Title: Teratocarcinoma-derived growth factor (Cripto), Mus musculus

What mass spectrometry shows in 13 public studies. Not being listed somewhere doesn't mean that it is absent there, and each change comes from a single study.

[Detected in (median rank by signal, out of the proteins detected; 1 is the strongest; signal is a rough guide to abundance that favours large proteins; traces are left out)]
- CGR8 cells [rank 1600 of 6000 (1 study)]
- pluripotent stem cells [rank 3100 of 7000 (1 study)]
- embryonic stem cells [rank 3200 of 6200 (10 studies, middle half 2300 to 3600)]

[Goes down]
- 48 h vs 0 h [mouse embryonic stem cell-derived gastruloids]: quantified only in 0 h (n=3)
- 72 h vs 0 h [mouse embryonic stem cell-derived gastruloids]: quantified only in 0 h (n=3)
- 96 h vs 0 h [mouse embryonic stem cell-derived gastruloids]: quantified only in 0 h (n=3)
- 120 h vs 0 h [mouse embryonic stem cell-derived gastruloids]: quantified only in 0 h (n=3)